Rattus norvegicus Egln1 (Egl nine homolog 1)

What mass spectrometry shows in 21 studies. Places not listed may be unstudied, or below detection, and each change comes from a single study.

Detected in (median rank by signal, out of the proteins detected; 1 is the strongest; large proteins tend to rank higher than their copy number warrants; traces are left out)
• nucleus accumbens; #1500 of 4600 (1 study)
• lateral septum; #2200 of 3800 (1 study)
• RCS cells; #2100 of 3400 (1 study)
• primitive heart tube; #3200 of 7100 (1 study)
• heart; #2900 of 5500 (4 studies, 2100 to 4300)
• trigeminal ganglion; #2700 of 4800 (1 study)
• PC12 cells; #2700 of 3900 (1 study)
• heart primordium; #4000 of 7200 (1 study)
• spinal cord; #3700 of 5700 (2 studies, 3200 to 4300)
• neurointermediate lobe of pituitary; #4400 of 7800 (1 study)
• hippocampus; #4900 of 8500 (2 studies, 4500 to 5200)
• NR8383 cells; #4200 of 6000 (1 study)
• kidney; #5000 of 7600 (2 studies, 4900 to 5100)
• bone marrow mesenchymal stromal cells; #5000 of 7300 (1 study)

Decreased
• angiotumoroid (tumor cells plus microvascular fragments) vs tumor cell spheroid [angiotumoroids of primary rat breast tumor cells co-cultured with adipose-derived microvascular fragments in low-attachment culture vs spheroids of primary rat breast tumor cells grown in low-attachment culture]: 1.8-fold (n=4)
• Tbx18 transduction vs GFP transduction [neonatal rat ventricular myocytes in culture]: 1.3-fold (n=5)
• ATG5 knockout vs wild type [rat PC12 cells (total cell lysate)]: 2.8-fold (n=3)